## RPS6KB1 – Ribosomal protein S6 kinase beta-1 in Homo sapiens (entries 1 to 221 of 442)

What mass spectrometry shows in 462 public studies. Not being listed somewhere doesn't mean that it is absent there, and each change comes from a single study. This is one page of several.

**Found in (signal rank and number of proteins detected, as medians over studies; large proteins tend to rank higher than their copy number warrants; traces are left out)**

mammary epithelial and breast cancer cell lines [#740 of 4300 (1 study)]
MCF7 cells [#800 of 4600 (32 studies, middle half 580 to 1100)]
BT-474 cells [#1200 of 5800 (4 studies, 900 to 2200)]
MCF7 and T47D cells [#1400 of 7400 (1 study)]
pancreatic cancer cells [#1600 of 7000 (2 studies, 1300 to 1800)]
Merkel cell carcinoma xenograft tumor (Homo sapiens with Mus musculus) [#2100 of 11000 (1 study)]
head and neck squamous cell carcinoma tumor [#2300 of 9200 (1 study)]
RMG-1 cells [#1300 of 2500 (1 study)]
neural stem cells [#2400 of 8400 (2 studies, 1600 to 3200)]
A2780 cells [#2300 of 7300 (3 studies, 1500 to 3400)]
colon cancer cells [#2100 of 6100 (1 study)]
H1299 cells [#2500 of 7500 (2 studies, 2100 to 2900)]
HEK293A cells [#1900 of 4400 (1 study)]
OV81.2 cells [#2500 of 7200 (1 study)]
MCF7-TR cells [#1600 of 3100 (1 study)]
QBI-293 cells [#2500 of 7000 (1 study)]
SaOS-2 cells [#2200 of 5400 (2 studies, 1100 to 3300)]
colorectal tumor [#3000 of 10000 (1 study)]
Kasumi-1 cells [#2200 of 5200 (2 studies, 1700 to 2700)]
A-498 cells [#2600 of 7400 (1 study)]
iPSC-derived neurons [#2700 of 7500 (4 studies, 1300 to 3800)]
Panc 10.05 cells [#2300 of 5500 (1 study)]
LP-1 cells [#2800 of 8100 (1 study)]
lymphoma cell lines [#3000 of 9100 (1 study)]
blood [#1800 of 3400 (1 study)]
melanoma cells [#2700 of 7400 (1 study)]
DLD-1 cells [#3000 of 9300 (2 studies, 2800 to 3200)]
MKL-1 cells (Homo sapiens with Merkel cell polyomavirus) [#2000 of 3900 (1 study)]
22Rv1 cells [#2600 of 6300 (2 studies, 1900 to 3200)]
MEG-01 cells [#2800 of 7300 (2 studies, 2400 to 3200)]
T47D cells [#2300 of 5200 (4 studies, 1600 to 3200)]
iPSC-derived retinal pigment epithelium [#2800 of 7600 (1 study)]
parietal cortex [#2000 of 3700 (1 study)]
brain organoids (Homo sapiens with Oropouche virus) [#2400 of 5200 (1 study)]
HEK293 cells [#2800 of 7100 (32 studies, middle half 2300 to 3100)]
HUVEC [#3100 of 8500 (3 studies, 3000 to 3500)]
LM2 cells [#2900 of 7400 (1 study)]
foreskin fibroblasts [#2900 of 7200 (1 study)]
OVCAR-8 cells [#2700 of 6300 (2 studies, 2100 to 3300)]
prostate cancer cells [#3300 of 9600 (1 study)]
lung endothelial cells [#3200 of 8500 (1 study)]
OCI-Ly1 cells [#3000 of 7900 (1 study)]
HEK293T cells [#2800 of 6400 (25 studies, middle half 2100 to 3400)]
HEK293 Flp-In cells [#3200 of 8400 (1 study)]
myotubes [#2500 of 4800 (1 study)]
1321N1 cells [#3700 of 11000 (1 study)]
IGROV1 cells [#2600 of 5200 (1 study)]
kidney endothelial cells [#3300 of 8500 (1 study)]
MAST109 cells [#3300 of 8700 (1 study)]
PSN1 cells [#3400 of 8900 (1 study)]
Burkitt lymphoma tumor [#2500 of 4900 (1 study)]
cardiac endothelial cells [#3300 of 8400 (1 study)]
2-cell embryo [#2800 of 6100 (1 study)]
LPS141 cells [#2900 of 6600 (1 study)]
SK-N-BE(2) cells [#3000 of 6800 (2 studies, 2500 to 3500)]
aortic endothelial cells [#3400 of 8600 (1 study)]
HCT116 cells [#2900 of 6500 (20 studies, middle half 2600 to 3100)]
A549-ACE2 cells (Homo sapiens with Severe acute respiratory syndrome-related coronavirus) [#2800 of 5700 (1 study)]
H441 cells [#3200 of 7700 (2 studies, 3000 to 3500)]
TEX cells [#3100 of 6800 (1 study)]
peripheral blood mononuclear cells [#3000 of 6500 (2 studies, 2300 to 3700)]
brain endothelial cells [#3500 of 8500 (1 study)]
cerebral organoids [#3300 of 7700 (2 studies, 3000 to 3600)]
Ramos cells [#3100 of 6700 (2 studies, 2400 to 3800)]
KCNR cells [#3500 of 8700 (1 study)]
neutrophils [#2700 of 5000 (1 study)]
LS174T cells [#2900 of 6000 (1 study)]
endothelial colony forming cells [#3500 of 8300 (1 study)]
PC-3 cells [#3200 of 6900 (7 studies, 1400 to 3800)]
Jurkat cells [#3100 of 6800 (11 studies, middle half 2500 to 3700)]
memory T cells [#2800 of 5500 (1 study)]
NIH:OVCAR-3 cells [#2700 of 4900 (1 study)]
OPM-2 cells [#3400 of 8100 (1 study)]
liver endothelial cells [#3500 of 8400 (1 study)]
HPNE cells [#2700 of 4900 (1 study)]
U2OS cells [#3300 of 7400 (9 studies, middle half 2900 to 3900)]
MCF10A cells [#3300 of 7300 (4 studies, 2200 to 3700)]
blood outgrowth endothelial cells [#3600 of 8300 (1 study)]
A549 cells [#3300 of 7300 (16 studies, middle half 2200 to 3900)]
Ewing sarcoma xenograft tumors (Homo sapiens with Mus musculus) [#2900 of 5600 (1 study)]
MEL202 R625G-DEG cells [#3500 of 7900 (1 study)]
lentoid bodies [#3700 of 8700 (1 study)]
Hs 578T cells [#2900 of 5500 (1 study)]
hepatocyte spheroids [#2400 of 3700 (1 study)]
fibroblasts [#3400 of 7300 (1 study)]
SH-SY5Y cells [#3500 of 7500 (11 studies, middle half 2800 to 3900)]
HK-2 cells (Homo sapiens with Severe acute respiratory syndrome coronavirus 2) [#2600 of 4300 (1 study)]
HT-29 cells [#3800 of 9100 (3 studies, 3500 to 4200)]
CaOV3 cells [#2800 of 5000 (1 study)]
H460 cells [#3300 of 6500 (1 study)]
HCT-15 cells [#3100 of 5900 (2 studies, 3000 to 3100)]
bone marrow mesenchymal stromal cells [#3100 of 5800 (1 study)]
skin fibroblasts [#3300 of 6800 (2 studies, 1200 to 5400)]
medulloblastoma tumor [#3700 of 8300 (1 study)]
cultured adipocytes [#3100 of 6000 (1 study)]
SNU-C5 cells (Homo sapiens with Escherichia coli) [#3900 of 9100 (1 study)]
OCI-AML2 cells [#3000 of 5200 (2 studies, 2100 to 3900)]
aortic smooth muscle cells [#3000 of 5300 (1 study)]
cholangiocytes [#3500 of 7500 (1 study)]
OCI-AML3 cells [#2700 of 4300 (3 studies, 1600 to 2900)]
MOLM-13 cells [#3600 of 7600 (2 studies, 3100 to 4000)]
SW480 cells [#3500 of 7400 (6 studies, 2300 to 3900)]
A431 cells [#3700 of 7900 (1 study)]
K562 cells [#3400 of 6900 (14 studies, middle half 3100 to 3900)]
HFFF-TERT fibroblasts (Homo sapiens with Human betaherpesvirus 5) [#3300 of 6200 (1 study)]
BT-549 cells [#3200 of 6100 (2 studies, 1800 to 4700)]
subcutaneous adipose tissue [#2600 of 3900 (1 study)]
fibroblasts (Homo sapiens with Murine respirovirus) [#3600 of 7300 (1 study)]
LS180 cells [#4400 of 11000 (1 study)]
T cells [#2900 of 4900 (2 studies, 2900 to 3000)]
colon organoids [#3600 of 7500 (1 study)]
sperm [#3500 of 6800 (2 studies, 2500 to 4400)]
A375 cells [#3800 of 8000 (5 studies, 2700 to 3900)]
cancer cell lines [#3500 of 6900 (2 studies, 2900 to 4200)]
HL-60 cells [#3200 of 5700 (1 study)]
Flp-In 293 cells [#3700 of 7700 (1 study)]
MelJuSo cells [#3500 of 6700 (1 study)]
WM239A cells [#3600 of 7200 (1 study)]
SNU-C5 cells [#3800 of 8000 (1 study)]
luminal progenitor cells [#3300 of 5800 (1 study)]
LNCaP cells [#3400 of 6400 (4 studies, 2100 to 3800)]
BT40 cells [#2900 of 4600 (1 study)]
SW620 cells [#3700 of 7300 (2 studies, 3500 to 3900)]
T-REx-293 cells [#4100 of 8900 (1 study)]
GAMG cells [#3600 of 7000 (2 studies, 3500 to 3700)]
MM.1S cells [#3600 of 6800 (5 studies, 1600 to 4000)]
occipital cortex [#2700 of 3800 (1 study)]
pleura [#3200 of 5500 (1 study)]
naive T cells [#3200 of 5400 (1 study)]
cervical squamous cell carcinoma cells [#3500 of 6300 (1 study)]
liver sinusoidal endothelial cells [#3600 of 6800 (1 study)]
limbal epithelial stem cells [#2800 of 4100 (1 study)]
induced neurons [#3800 of 7600 (3 studies, 1900 to 5000)]
HepG2 cells [#3800 of 7400 (12 studies, middle half 3300 to 4500)]
CD34+ hematopoietic stem/progenitor cells [#3600 of 7000 (1 study)]
endometrium [#2700 of 4000 (1 study)]
HLE-B3 cells [#3000 of 4600 (1 study)]
A549-ACE2 cells (Homo sapiens with Severe acute respiratory syndrome coronavirus 2) [#3300 of 5700 (3 studies, 2700 to 3400)]
HMy2.C1R cells [#3900 of 7700 (1 study)]
synovial fibroblasts [#3400 of 6000 (1 study)]
AML cells [#3500 of 6300 (2 studies, 2900 to 4100)]
T-ALL cells [#3800 of 7500 (1 study)]
HaCaT cells [#4000 of 8400 (3 studies, 3500 to 5400)]
MDA-MB-231 cells [#3500 of 6200 (13 studies, middle half 2800 to 4000)]
MV4-11 cells [#3700 of 7000 (4 studies, 2600 to 4600)]
colon goblet cells [#3700 of 6800 (1 study)]
iPSC-derived endothelial cells [#3700 of 6700 (1 study)]
MOLT-4 cells [#3500 of 6100 (1 study)]
glioma stem cells [#4100 of 8500 (2 studies, 3700 to 4600)]
ME-1 cells [#3400 of 5800 (1 study)]
colorectal cancer organoids [#3600 of 6400 (1 study)]
MDA-MB-231-LM2 cells [#3400 of 5600 (1 study)]
ES-2 cells [#3100 of 4800 (1 study)]
glioblastoma cells [#4200 of 8700 (2 studies, 4100 to 4300)]
kidney tubular epithelial cells [#4300 of 9200 (1 study)]
EA.hy926 cells [#4000 of 7900 (2 studies, 3200 to 4800)]
double-positive cells [#3400 of 5800 (1 study)]
embryoid bodies [#3800 of 7200 (1 study)]
patient-derived tumoroids [#3700 of 6600 (1 study)]
HPAC cells [#3500 of 6100 (1 study)]
SW1990 cells [#3800 of 7000 (1 study)]
D283 Med cells [#4400 of 9600 (1 study)]
KG-1a cells [#3500 of 6000 (1 study)]
Mast97 cells [#4200 of 8700 (1 study)]
skin organoid epidermis [#3800 of 7100 (1 study)]
cortical organoids [#3400 of 5500 (2 studies, 3200 to 3600)]
placenta barrier model [#3800 of 7000 (1 study)]
PLB-985 cells [#3500 of 5900 (1 study)]
medulloblastoma [#4000 of 7700 (2 studies, 3600 to 4400)]
SIG-M5 cells [#3500 of 5800 (1 study)]
hESC-derived organoids [#3900 of 7200 (1 study)]
mobilized peripheral blood CD34+ cells [#4200 of 8300 (1 study)]
valve interstitial cells [#4000 of 7600 (1 study)]
HaCaT cells (Homo sapiens with Human alphaherpesvirus 1) [#3500 of 5800 (1 study)]
iPSC-derived astrocytes [#3800 of 6900 (2 studies, 3300 to 4400)]
DU145 cells [#3600 of 6000 (1 study)]
jejunal enteroids [#3800 of 6700 (1 study)]
AMO-1 cells [#3400 of 5300 (1 study)]
blood neutrophils [#3300 of 5000 (1 study)]
EOL-1 cells [#3600 of 5900 (1 study)]
ovarian tumor [#4100 of 7700 (2 studies, 3800 to 4300)]
skin [#3400 of 5200 (1 study)]
osteosarcoma cells [#3900 of 7100 (1 study)]
SKM-1 cells [#3600 of 6000 (1 study)]
A549-hACE2 cells [#3900 of 6700 (1 study)]
MM6 cells [#3600 of 5900 (1 study)]
adrenal gland [#3300 of 4900 (2 studies, 2200 to 4400)]
A549-hACE2 cells (Homo sapiens with Severe acute respiratory syndrome coronavirus 2) [#3900 of 6700 (1 study)]
A549-ACE2 cells [#3600 of 5700 (3 studies, 2700 to 3600)]
prostate cancer organoids [#4000 of 7100 (1 study)]
osteoblasts [#4000 of 7100 (1 study)]
IMR-90 cells [#4100 of 7500 (1 study)]
giant cell tumor of bone cells [#4000 of 7000 (1 study)]
iPSC-derived cardiac cells [#3900 of 6800 (1 study)]
induced pluripotent stem cells [#4200 of 7800 (11 studies, middle half 3900 to 4900)]
KM12C cells [#3900 of 6800 (1 study)]
neural progenitor cells [#3900 of 6700 (2 studies, 3600 to 4200)]
vertebra bone marrow [#3500 of 5400 (1 study)]
A549 cells (Homo sapiens with Simian adenovirus Y25 with Severe acute respiratory syndrome coronavirus 2) [#3800 of 6400 (1 study)]
breast tumor [#3300 of 4900 (1 study)]
SK-N-BE(2)-C cells [#3300 of 4700 (1 study)]
neurons [#3600 of 5800 (1 study)]
RKO cells [#4000 of 7000 (3 studies, 3900 to 4800)]
RS4;11 cells [#3700 of 5800 (1 study)]
JJN-3 cells [#4500 of 8400 (1 study)]
EBC-1 cells [#4100 of 7100 (1 study)]
articular chondrocytes [#4100 of 7200 (1 study)]
NCI-H660 cells [#4800 of 9500 (1 study)]
cancer-associated fibroblasts [#4000 of 6700 (2 studies, 3700 to 4300)]
induced hepatocytes [#3700 of 5900 (1 study)]
ML-2 cells [#3700 of 5800 (1 study)]
KM12SM cells [#4000 of 6700 (1 study)]
lung [#4900 of 9800 (2 studies, 4100 to 5600)]
hepatic stellate cells [#3900 of 6400 (1 study)]
lung adenocarcinoma cells [#4200 of 7100 (2 studies, 3500 to 4900)]
MIA PaCa-2 cells [#4100 of 6800 (5 studies, 2400 to 4400)]
PNT1A cells [#3600 of 5300 (1 study)]
PL-21 cells [#3800 of 5700 (1 study)]
SET-2 cells [#3800 of 5900 (1 study)]
Caco-2 cells [#3700 of 5500 (2 studies, 2900 to 4500)]
HFFF-TERT fibroblasts (Homo sapiens with human cytomegalovirus) [#4200 of 7300 (1 study)]